Compounds identified in PPL-extracted coastal seawater organic matter during a spring 2020 red tide off San Diego

Seawater was collected at a pier in Southern California during a spring 2020 red tide, a dense bloom of dinoflagellates that colours coastal water. Dissolved organic matter was concentrated by solid-phase extraction on PPL resin and analysed by liquid chromatography with tandem mass spectrometry in positive ion mode. Compounds were named by matching their fragment spectra to reference libraries.

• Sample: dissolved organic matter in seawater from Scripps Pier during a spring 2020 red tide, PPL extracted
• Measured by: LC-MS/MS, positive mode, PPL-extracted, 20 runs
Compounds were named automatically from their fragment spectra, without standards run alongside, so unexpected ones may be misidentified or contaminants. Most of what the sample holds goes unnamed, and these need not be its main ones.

Dihydroactinidiolide: identified in 19 of 20 runs; Lumichrome: identified in 16 of 20 runs; Glycyl-phenylalanine: identified in 13 of 20 runs; Asparaginyl-phenylalanine: identified in 8 of 20 runs; Phenylalanyl-tryptophan: identified in 6 of 20 runs; Trp-Phe: identified in 5 of 20 runs; Coelenteramide: identified in 3 of 20 runs; Phe-Gln: identified in 3 of 20 runs.

Dihydroactinidiolide is a breakdown product of carotenoids and lumichrome forms when riboflavin is degraded by light, so both fit sunlit water rich in algal pigments and vitamins. Several dipeptides containing phenylalanine appear, consistent with protein breakdown in a productive bloom. Coelenteramide is the spent product of coelenterazine-based bioluminescence, which is common among marine animals such as copepods and jellies.